Title: TPT Triose phosphate/phosphate translocator TPT, chloroplastic, Arabidopsis thaliana

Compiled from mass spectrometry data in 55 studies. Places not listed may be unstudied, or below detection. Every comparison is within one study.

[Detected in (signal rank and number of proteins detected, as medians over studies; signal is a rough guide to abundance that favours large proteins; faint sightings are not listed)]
- rosette  rank 290 of 3800 (3 studies, 260 to 630)
- leaf  rank 320 of 2600 (10 studies, middle half 170 to 490)
- seedling (Arabidopsis thaliana with Actinacidiphila bryophytorum)  rank 320 of 2400 (1 study)
- seedling (Arabidopsis thaliana with Actinacidiphila cocklensis)  rank 370 of 2400 (1 study)
- seed  rank 890 of 7800 (1 study)
- seedling  rank 640 of 3800 (15 studies, middle half 460 to 1200)
- shoot  rank 730 of 4400 (5 studies, 230 to 1300)
- whole plant  rank 990 of 4500 (4 studies, 180 to 1400)
- leaf epidermis  rank 1300 of 3700 (1 study)
- leaf epidermis (Arabidopsis thaliana with Fusarium graminearum)  rank 1500 of 3600 (1 study)
- cell suspension culture  rank 2700 of 4800 (1 study)

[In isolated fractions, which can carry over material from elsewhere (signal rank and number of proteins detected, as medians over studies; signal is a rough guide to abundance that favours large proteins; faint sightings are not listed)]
- chloroplasts  rank 140 of 3700 (1 study)
- leaf, Golgi apparatus  rank 78 of 730 (1 study)
- shoot, thylakoids  rank 180 of 2600 (1 study)
- seed, polysomes  rank 360 of 5300 (1 study)
- inflorescence, nuclei-enriched extract  rank 320 of 3200 (1 study)
- leaf, thylakoid membranes  rank 200 of 1100 (3 studies, 170 to 200)
- seed, monosomes  rank 720 of 6300 (1 study)
- leaf, membranes  rank 420 of 2000 (2 studies, 140 to 710)
- leaf nuclei, nuclear extract  rank 400 of 1600 (1 study)

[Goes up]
- Cvi-0 vs Col-0, imbibed seeds, monosomal fraction, in seeds of Arabidopsis thaliana accession Cvi-0 vs seeds of Arabidopsis thaliana accession Col-0: 2× (n=3)
- Cvi-0 vs Col-0, imbibed seeds, polysomal fraction, in seeds of Arabidopsis thaliana accession Cvi-0 vs seeds of Arabidopsis thaliana accession Col-0: 2.6× (n=3)
- light-grown vs dark-grown, in Arabidopsis thaliana cell suspension cultures: 3.7× (n=4)

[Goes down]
- amiNAA10 knockdown vs wild type, in leaves of Arabidopsis thaliana: 2.1× (n=3)
- gun1-101 clpc1 double mutant (20 days) vs wild type (11 days), in seedlings of Arabidopsis thaliana Col-0: 2.1× (n=3)
- 150 mM NaCl for 2 days vs untreated, in Col-0, in seedlings of Arabidopsis thaliana Col-0: 1.8× (n=3)
- lincomycin vs untreated, in Col-0, in 6-day-old Arabidopsis thaliana Col-0 seedlings: 2.4× (n=3)
- var1-1 mutant vs wild type, under cold stress at 12 °C, in whole Arabidopsis thaliana plants: 2× (n=3)
- carbon starvation vs control with carbon, in Arabidopsis thaliana Col-0 plants: 1.6× (n=4)
- nitrogen starvation vs control with nitrogen, in Arabidopsis thaliana Col-0 plants: 3.4× (n=4)
- nitrogen starvation vs control with nitrogen, in atg5 knockout, in Arabidopsis thaliana plants: 1.8× (n=4)
- nitrogen starvation vs control with nitrogen, in atg7 knockout, in Arabidopsis thaliana plants: 3× (n=4)
- nitrogen starvation vs control with nitrogen, in atg8 nine-gene mutant, in Arabidopsis thaliana plants: 2.2× (n=4)

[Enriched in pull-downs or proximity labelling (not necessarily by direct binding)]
- EDS1-YFP pull-down vs TRB1-GFP pull-down, in anti-GFP pull-downs from nuclei-enriched leaf fractions of Arabidopsis thaliana plants infiltrated with Pseudomonas syringae pv. tomato DC3000 avrRps4: 3.4× (n=4)
- GFP-FREE1 pull-down vs GFP alone, in anti-GFP pull-downs from Arabidopsis thaliana seedlings: quantified only in GFP-FREE1 (n=3)
- AP-3β-GFP pull-down vs GFP alone, in anti-GFP pull-downs from 7-day-old Arabidopsis thaliana seedlings expressing AP-3β-GFP vs anti-GFP pull-downs from 7-day-old Arabidopsis thaliana seedlings expressing GFP: quantified only in AP-3β-GFP (n=2)
- SWP73B-YFP pull-down vs YFP-only control, in anti-GFP pull-downs from three-week-old Arabidopsis thaliana plants: 2.1× (n=6)
- NRL5-miniTurbo pull-down vs promoter-only YFP-miniTurbo, both under low water potential, in miniTurbo proximity-labelling pull-downs from Arabidopsis thaliana seedlings: 2× (n=4)